## CHLRE_10g460050v5 – Chloroplast Flu-like protein long form, Chlamydomonas reinhardtii

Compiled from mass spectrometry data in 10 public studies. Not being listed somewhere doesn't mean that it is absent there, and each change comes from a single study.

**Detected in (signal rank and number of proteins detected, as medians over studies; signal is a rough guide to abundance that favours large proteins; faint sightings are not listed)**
cultured cells — no. 1100 of 2600 (9 studies, middle half 860 to 1300)

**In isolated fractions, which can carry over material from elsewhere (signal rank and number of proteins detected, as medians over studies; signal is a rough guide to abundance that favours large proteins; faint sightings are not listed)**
cultured cells, thylakoid membranes — no. 310 of 1300 (1 study)

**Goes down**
very low CO2 (24 h) vs high CO2, in wild type [Chlamydomonas reinhardtii CC-4349 cells grown photoautotrophically]: 4.7× (n=6)